Proteins co-purifying with FLAG-tagged TOM20 from mitochondria of human HEK293 cells

TOM20 is a receptor subunit of the TOM complex, the main gate through which nuclear-encoded proteins enter mitochondria across the outer membrane. Mitochondria were isolated from HEK293 Flp-In T-REx cells expressing FLAG-tagged TOM20 and from untagged control cells, gently solubilized with digitonin to keep membrane complexes intact, and pulled down with anti-FLAG beads. The two cell types were metabolically labelled with heavy or light amino acids (SILAC), so each pull-down could be compared directly with its matched control.

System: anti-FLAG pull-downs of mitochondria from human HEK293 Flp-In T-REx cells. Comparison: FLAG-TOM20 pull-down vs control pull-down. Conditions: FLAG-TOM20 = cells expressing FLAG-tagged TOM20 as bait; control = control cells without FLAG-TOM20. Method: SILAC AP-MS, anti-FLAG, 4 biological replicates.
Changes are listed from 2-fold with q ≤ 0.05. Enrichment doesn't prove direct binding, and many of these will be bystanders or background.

Of 1061 proteins compared, 232 were enriched.

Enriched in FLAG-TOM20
gene	protein	fold_change
TOMM6	Mitochondrial import receptor subunit TOM6 homolog	65-fold
VDAC3	Non-selective voltage-gated ion channel VDAC3	43-fold
VDAC2	Non-selective voltage-gated ion channel VDAC2	39-fold
MTCH2	Mitochondrial carrier homolog 2	32-fold
VDAC1	Non-selective voltage-gated ion channel VDAC1	29-fold
TOMM40L	Mitochondrial import receptor subunit TOM40B	23-fold
GDAP1	Ganglioside-induced differentiation-associated protein 1	21-fold
MGST3	Glutathione S-transferase 3, mitochondrial	20-fold
TOMM22	Mitochondrial import receptor subunit TOM22 homolog	20-fold
DNAJC11	DnaJ homolog subfamily C member 11	19-fold
TOMM40	Mitochondrial import receptor subunit TOM40 homolog	19-fold
RMND1	Required for meiotic nuclear division protein 1 homolog	18-fold
MTX3	Metaxin-3	18-fold
CHCHD3	MICOS complex subunit MIC19	17-fold
IMMT	MICOS complex subunit MIC60	17-fold
MTX1	Metaxin-1	16-fold
NME3	Nucleoside diphosphate kinase 3	15-fold
TRABD	TraB domain-containing protein	15-fold
RHOT2	Mitochondrial Rho GTPase 2	14-fold
RMDN3	Regulator of microtubule dynamics protein 3	14-fold
AGPAT5	1-acyl-sn-glycerol-3-phosphate acyltransferase epsilon	14-fold
ATAD1	Outer mitochondrial transmembrane helix translocase	14-fold
FAM162A	Protein FAM162A	13-fold
TOMM5	Mitochondrial import receptor subunit TOM5 homolog	13-fold
MTCH1	Mitochondrial carrier homolog 1	13-fold
NME2	Nucleoside diphosphate kinase B	13-fold
MTX2	Metaxin-2	12-fold
NME1	Nucleoside diphosphate kinase A	12-fold
SAMM50	Sorting and assembly machinery component 50 homolog	12-fold
MICOS13	MICOS complex subunit MIC13	12-fold
TMEM11	Transmembrane protein 11, mitochondrial	12-fold
AGK	Acylglycerol kinase, mitochondrial	11-fold
CYB5B	Cytochrome b5 type B	10-fold
AKAP1	A-kinase anchor protein 1, mitochondrial	9.9-fold
APOOL	MICOS complex subunit MIC27	9.8-fold
MYO19	Unconventional myosin-XIX	9.6-fold
HK1	Hexokinase-1	9.4-fold
ARL10	ADP-ribosylation factor-like protein 10	9.1-fold
SCCPDH	Saccharopine dehydrogenase-like oxidoreductase	9-fold
FKBP8	Peptidyl-prolyl cis-trans isomerase FKBP8	8.5-fold
MFN2	Mitofusin-2	8.2-fold
RHOT1	Mitochondrial Rho GTPase 1	8.2-fold
CHCHD6	MICOS complex subunit MIC25	8-fold
CARD19	Caspase recruitment domain-containing protein 19	7.9-fold
OCIAD1	OCIA domain-containing protein 1	7.9-fold
BBC3	Bcl-2-binding component 3, isoforms 1/2	7.9-fold
TIMM17A	Mitochondrial import inner membrane translocase subunit Tim17-A	7.8-fold
MFF	Mitochondrial fission factor	7.7-fold
TMEM14C	Transmembrane protein 14C	7.6-fold
APOO	MICOS complex subunit MIC26	7.6-fold
TIMM21	Mitochondrial import inner membrane translocase subunit Tim21	6.9-fold
EXD2	Exonuclease 3'-5' domain-containing protein 2	6.7-fold
MCL1	Induced myeloid leukemia cell differentiation protein Mcl-1	6.7-fold
SYNJ2BP	Synaptojanin-2-binding protein	6.6-fold
CISD1	CDGSH iron-sulfur domain-containing protein 1	6.6-fold
RAC1/RAC2	Ras-related C3 botulinum toxin substrate 1	6.5-fold
CYB5R1	NADH-cytochrome b5 reductase 1	6.5-fold
CCDC51	Mitochondrial potassium channel	6.5-fold
BAX	Apoptosis regulator BAX	6.5-fold
OPA1	Dynamin-like GTPase OPA1, mitochondrial	6.4-fold
CCDC127	Coiled-coil domain-containing protein 127	6.3-fold
PLGRKT	Plasminogen receptor (KT)	6.3-fold
CYB5R3	NADH-cytochrome b5 reductase 3	6.3-fold
MUL1	Mitochondrial ubiquitin ligase activator of NFKB 1	6.2-fold
MTFR1L	Mitochondrial fission regulator 1-like	6.1-fold
GPD2	Glycerol-3-phosphate dehydrogenase, mitochondrial	6-fold
BAK1	Bcl-2 homologous antagonist/killer	5.9-fold
COX5A	Cytochrome c oxidase subunit 5A, mitochondrial	5.8-fold
MTARC2	Mitochondrial amidoxime reducing component 2	5.8-fold
SCO1	Protein SCO1 homolog, mitochondrial	5.7-fold
ABCD3	ATP-binding cassette sub-family D member 3	5.7-fold
MCU	Calcium uniporter protein, mitochondrial	5.6-fold
HCCS	Holocytochrome c-type synthase	5.6-fold
PYCR1	Pyrroline-5-carboxylate reductase 1, mitochondrial	5.5-fold
BAG2	BAG family molecular chaperone regulator 2	5.3-fold
MARCHF5	E3 ubiquitin-protein ligase MARCHF5	5.3-fold
USP30	Ubiquitin carboxyl-terminal hydrolase 30	5.2-fold
FAF2	FAS-associated factor 2	5.2-fold
ARMCX3	Armadillo repeat-containing X-linked protein 3	5.2-fold
HSDL1	Inactive hydroxysteroid dehydrogenase-like protein 1	5.2-fold
HK2	Hexokinase-2	5.1-fold
TDRKH	Tudor and KH domain-containing protein	5.1-fold
AK2	Adenylate kinase 2, mitochondrial	5-fold
COX4I1	Cytochrome c oxidase subunit 4 isoform 1, mitochondrial	5-fold
PTRH2	Peptidyl-tRNA hydrolase 2, mitochondrial	4.9-fold
TOMM70	Mitochondrial import receptor subunit TOM70	4.8-fold
TIMM13	Mitochondrial import inner membrane translocase subunit Tim13	4.8-fold
HAX1	HCLS1-associated protein X-1	4.6-fold
MARCKS	Myristoylated alanine-rich C-kinase substrate	4.6-fold
TOMM20	Mitochondrial import receptor subunit TOM20 homolog	4.5-fold
TIMM8B	Mitochondrial import inner membrane translocase subunit Tim8 B	4.5-fold
TIMM23B/TIMM23	Mitochondrial import inner membrane translocase subunit Tim23B	4.5-fold
GAR1	H/ACA ribonucleoprotein complex subunit 1	4.4-fold
SFXN4	Sideroflexin-4	4.4-fold
CYCS	Cytochrome c	4.4-fold
RAB14	Ras-related protein Rab-14	4.3-fold
ARMC10	Armadillo repeat-containing protein 10	4.3-fold
HSPA1A/HSPA1B	Heat shock 70 kDa protein 1A	4.3-fold
SPG7	Mitochondrial inner membrane m-AAA protease component paraplegin	4.3-fold
USP33	Ubiquitin carboxyl-terminal hydrolase 33	4.3-fold
RPS27A/UBC/UBB	Ubiquitin-ribosomal protein eS31 fusion protein	4.2-fold
PLD6	Mitochondrial cardiolipin hydrolase	4.1-fold
SLC25A24	Mitochondrial adenyl nucleotide antiporter SLC25A24	4-fold
ANGEL1	Protein angel homolog 1	4-fold
AARS2	Alanine--tRNA ligase, mitochondrial	3.8-fold
MTARC1	Mitochondrial amidoxime-reducing component 1	3.8-fold
CCDC88B	Coiled-coil domain-containing protein 88B	3.8-fold
ACSL1	Long-chain-fatty-acid--CoA ligase 1	3.7-fold
RDH14	Retinol dehydrogenase 14	3.7-fold
SLC3A2	Amino acid transporter heavy chain SLC3A2	3.7-fold
EPPK1	Epiplakin	3.7-fold
MIGA1	Mitoguardin 1	3.7-fold
TMEM126A	Transmembrane protein 126A	3.6-fold
MAVS	Mitochondrial antiviral-signaling protein	3.6-fold
YME1L1	ATP-dependent zinc metalloprotease YME1L1	3.6-fold
RAB7A	Ras-related protein Rab-7a	3.6-fold
RAB35	Ras-related protein Rab-35	3.6-fold
SLC25A22	Mitochondrial glutamate carrier 1	3.5-fold
LETM1	Mitochondrial proton/calcium exchanger protein	3.5-fold
CLPB	Mitochondrial disaggregase	3.5-fold
HSPA6/HSPA7	Heat shock 70 kDa protein 6	3.5-fold
RAB2A	Ras-related protein Rab-2A	3.4-fold
MTFR1	Mitochondrial fission regulator 1	3.4-fold
ATAD3B	ATPase family AAA domain-containing protein 3B	3.4-fold
CHCHD2/CHCHD2P9	Coiled-coil-helix-coiled-coil-helix domain-containing protein 2	3.4-fold
TRAK1	Trafficking kinesin-binding protein 1	3.3-fold
SFXN1	Sideroflexin-1	3.3-fold
NT5C3A	Cytosolic 5'-nucleotidase 3A	3.3-fold
AFG3L2	Mitochondrial inner membrane m-AAA protease component AFG3L2	3.2-fold
IPO5	Importin-5	3.2-fold
PEX11B	Peroxisomal membrane protein 11B	3.2-fold
TRAK2	Trafficking kinesin-binding protein 2	3.2-fold
CPOX	Oxygen-dependent coproporphyrinogen-III oxidase, mitochondrial	3.2-fold
RAB10	Ras-related protein Rab-10	3.1-fold
PAM16/CORO7	Mitochondrial import inner membrane translocase subunit TIM16	3.1-fold
MICU1	Calcium uptake protein 1, mitochondrial	3.1-fold
SLC25A11	Mitochondrial 2-oxoglutarate/malate carrier protein	3.1-fold
CISD3	CDGSH iron-sulfur domain-containing protein 3, mitochondrial	3.1-fold
MIEF1	Mitochondrial dynamics protein MIEF1	3-fold
RAB11A/RAB11B	Ras-related protein Rab-11A	3-fold
RAB34	Ras-related protein Rab-34	3-fold
DCAKD	Dephospho-CoA kinase domain-containing protein	3-fold
TIMM10B	Mitochondrial import inner membrane translocase subunit Tim10 B	2.9-fold
CYC1	Cytochrome c1, heme protein, mitochondrial	2.9-fold
OGT	UDP-N-acetylglucosamine--peptide N-acetylglucosaminyltransferase 110 kDa subunit	2.9-fold
SMARCE1	SWI/SNF-related matrix-associated actin-dependent regulator of chromatin subfamily E member 1	2.9-fold
AKAP12	A-kinase anchor protein 12	2.9-fold
PCMT1	Protein-L-isoaspartate(D-aspartate) O-methyltransferase	2.8-fold
SLC25A19	Mitochondrial thiamine pyrophosphate carrier	2.8-fold
GHITM	Growth hormone-inducible transmembrane protein	2.8-fold
KIF5B	Kinesin-1 heavy chain	2.8-fold
GNAI1	Guanine nucleotide-binding protein G(i) subunit alpha-1	2.8-fold
RAB6A	Ras-related protein Rab-6A	2.8-fold
PRDX6	Peroxiredoxin-6	2.8-fold
ATAD3A	ATPase family AAA domain-containing protein 3A	2.8-fold
TMEM160	Transmembrane protein 160	2.7-fold
PTGES2	Prostaglandin E synthase 2	2.7-fold
PLEC	Plectin	2.7-fold
MCUB	Calcium uniporter regulatory subunit MCUb, mitochondrial	2.7-fold
TIMM8A	Mitochondrial import inner membrane translocase subunit Tim8 A	2.7-fold
OXA1L	Mitochondrial inner membrane protein OXA1L	2.7-fold
MPC2	Mitochondrial pyruvate carrier 2	2.7-fold
ELOB	Elongin-B	2.7-fold
HSPH1	Heat shock protein 105 kDa	2.7-fold
PGRMC2	Membrane-associated progesterone receptor component 2	2.7-fold
TIMM29	Mitochondrial import inner membrane translocase subunit Tim29	2.7-fold
UBXN4	UBX domain-containing protein 4	2.6-fold
PGAM5	Serine/threonine-protein phosphatase PGAM5, mitochondrial	2.6-fold
HIGD1A	HIG1 domain family member 1A, mitochondrial	2.6-fold
DNAJC19	Mitochondrial import inner membrane translocase subunit TIM14	2.6-fold
NRAS/KRAS/HRAS	GTPase NRas	2.6-fold
MICU2	Calcium uptake protein 2, mitochondrial	2.6-fold
BAG3	BAG family molecular chaperone regulator 3	2.6-fold
TIMM50	Mitochondrial import inner membrane translocase subunit TIM50	2.5-fold
ANXA2/ANXA2P2	Annexin A2	2.5-fold
RAB12	Ras-related protein Rab-12	2.5-fold
TMEM33	Transmembrane protein 33	2.5-fold
GOLGA3	Golgin subfamily A member 3	2.5-fold
TMEM177	Transmembrane protein 177	2.5-fold
COMTD1	Catechol O-methyltransferase domain-containing protein 1	2.5-fold
STOML2	Stomatin-like protein 2, mitochondrial	2.5-fold
RDH13	Retinol dehydrogenase 13	2.4-fold
AHNAK	Neuroblast differentiation-associated protein AHNAK	2.4-fold
RAB24	Ras-related protein Rab-24	2.4-fold
UQCRH	Cytochrome b-c1 complex subunit 6, mitochondrial	2.4-fold
COX6C	Cytochrome c oxidase subunit 6C	2.4-fold
HSPA1L	Heat shock 70 kDa protein 1-like	2.4-fold
SKP1	S-phase kinase-associated protein 1	2.4-fold
GANAB	Neutral alpha-glucosidase AB	2.4-fold
ZBTB24	Zinc finger and BTB domain-containing protein 24	2.4-fold
PAICS	Bifunctional phosphoribosylaminoimidazole carboxylase/phosphoribosylaminoimidazole succinocarboxamide synthetase	2.3-fold
COX5B	Cytochrome c oxidase subunit 5B, mitochondrial	2.3-fold
GK2	Glycerol kinase 2	2.3-fold
PHGDH	D-3-phosphoglycerate dehydrogenase	2.3-fold
ARMC1	Armadillo repeat-containing protein 1	2.3-fold
VAPB	Vesicle-associated membrane protein-associated protein B/C	2.3-fold
PHB1	Prohibitin 1	2.3-fold
ARHGEF10	Rho guanine nucleotide exchange factor 10	2.3-fold
SLC25A40	Mitochondrial glutathione transporter SLC25A40	2.3-fold
TRAP1	Heat shock protein 75 kDa, mitochondrial	2.3-fold
ABCB8	Mitochondrial potassium channel ATP-binding subunit	2.3-fold
ADCK2	Uncharacterized aarF domain-containing protein kinase 2	2.2-fold
TUBA1A/TUBA3D/TUBA3C/…	Tubulin alpha-1A chain	2.2-fold
GNAI3	Guanine nucleotide-binding protein G(i) subunit alpha-3	2.2-fold
DENR	Density-regulated protein	2.2-fold
GK/GK3	Glycerol kinase	2.2-fold
SERAC1	Protein SERAC1	2.2-fold
MTHFD1L	Monofunctional C1-tetrahydrofolate synthase, mitochondrial	2.2-fold
PARL	Presenilin-associated rhomboid-like protein, mitochondrial	2.1-fold
CPT1A	Carnitine O-palmitoyltransferase 1, liver isoform	2.1-fold
COX20	Cytochrome c oxidase assembly protein COX20, mitochondrial	2.1-fold
GPX4	Phospholipid hydroperoxide glutathione peroxidase GPX4	2.1-fold
RAB32	Ras-related protein Rab-32	2.1-fold
CENPF	Centromere protein F	2.1-fold
NDUFA4	Cytochrome c oxidase subunit NDUFA4	2.1-fold
SLC35A4	SLC35A4 upstream open reading frame protein	2.1-fold
DNAJA3	DnaJ homolog subfamily A member 3, mitochondrial	2.1-fold
PITPNB	Phosphatidylinositol transfer protein beta isoform	2.1-fold
SRPRB	Signal recognition particle receptor subunit beta	2.1-fold
ARFGEF2	Brefeldin A-inhibited guanine nucleotide-exchange protein 2	2.1-fold
TIMM17B	Mitochondrial import inner membrane translocase subunit Tim17-B	2.1-fold
SLC16A1	Monocarboxylate transporter 1	2.1-fold
ATG13	Autophagy-related protein 13	2.1-fold
PRKAR2A	cAMP-dependent protein kinase type II-alpha regulatory subunit	2-fold
LRRFIP1	Leucine-rich repeat flightless-interacting protein 1	2-fold
PHB2	Prohibitin-2	2-fold
GNAS	Guanine nucleotide-binding protein G(s) subunit alpha isoforms short	2-fold
KCTD5	BTB/POZ domain-containing protein KCTD5	2-fold
ALDH18A1	Delta-1-pyrroline-5-carboxylate synthase	2-fold
USP15	Ubiquitin carboxyl-terminal hydrolase 15	2-fold
RNF5	E3 ubiquitin-protein ligase RNF5	2-fold
TIMMDC1	Complex I assembly factor TIMMDC1, mitochondrial	2-fold

Among the most strongly enriched proteins are the core TOM subunits (TOM40, TOM22, TOM5, TOM6), the VDAC channels and the SAM complex with SAMM50 and metaxins 1–3. These are joined by the MICOS subunits MIC60 and MIC19, which bridge to the inner membrane, and by the newly reported interactor TRABD. Because digitonin preserves large assemblies, many enriched proteins are likely indirect partners bound through the TOM complex, not direct contacts of TOM20.